**Serum small molecules in female SCID mice after two weeks of high-fat versus standard chow diet (LC-TOFMS, positive mode)**

Female CB-17 SCID mice were fed either a standard soy- and grain-based chow or a purified lard-based high-fat diet for two weeks, and serum was then profiled by reversed-phase LC-TOFMS in positive ion mode after phospholipid removal. The two diets differ in fat content and also in their plant ingredients, fibre and added vitamins. Compound names are putative library matches.

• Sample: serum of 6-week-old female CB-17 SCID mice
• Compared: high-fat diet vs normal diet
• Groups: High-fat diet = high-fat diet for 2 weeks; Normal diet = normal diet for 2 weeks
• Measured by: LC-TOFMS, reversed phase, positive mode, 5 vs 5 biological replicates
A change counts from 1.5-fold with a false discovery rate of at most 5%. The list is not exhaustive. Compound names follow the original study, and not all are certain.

Of 84 compounds compared, 10 were higher and 14 lower in “High-fat diet” than in “Normal diet”.

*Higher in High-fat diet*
• gamma-Tocopherol; 2.2×, q=0.0009
• 20alpha-Hydroxyprogesterone; 2.2×, q=0.004
• alpha-Tocopherol; 2×, q=0.0009
• Coenzyme Q10; 1.9×, q=0.001
• CAR 20:0; 1.8×, q=0.0003
• CAR 22:0; 1.7×, q=0.004
• CAR 18:0; 1.7×, q=0.0003
• Stearoyl ethanolamide; 1.6×, q=0.0003
• Anandamide; 1.5×, q=0.004
• NAE 18:1; 1.5×, q=0.0007

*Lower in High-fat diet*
• Zeaxanthin; 8.2×, q=1e-05
• TG 12:0_12:0_12:0; 2.6×, q=0.008
• CAR 13:1; 2.4×, q=0.001
• PAF 17:0; 2.3×, q=0.004
• CAR 15:0; 2×, q=0.02
• PE 16:0_16:0; 1.9×, q=0.02
• CAR 16:2; 1.9×, q=0.0003
• Stigmasterol; 1.8×, q=0.001
• CAR 18:2; 1.7×, q=0.0003
• Campesterol; 1.6×, q=0.001
• CAR 12:0; 1.6×, q=0.02
• CAR 14:0; 1.6×, q=0.01

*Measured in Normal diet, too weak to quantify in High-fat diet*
• 5-Methoxyindoleacetic acid; 5/5 replicates
• Formononetin; 5/5 replicates

Compounds that come only from plant ingredients fall or are not detected on the purified diet: the isoflavone formononetin, liquiritigenin, zeaxanthin, and the plant sterols campesterol and stigmasterol. Tocopherols, which travel with lipoproteins, rise, as do long saturated acylcarnitines such as CAR 18:0, 20:0 and 22:0, consistent with the higher intake of fat, much of it saturated. Because the diets differ in many ingredients besides fat, not every change reflects fat intake itself.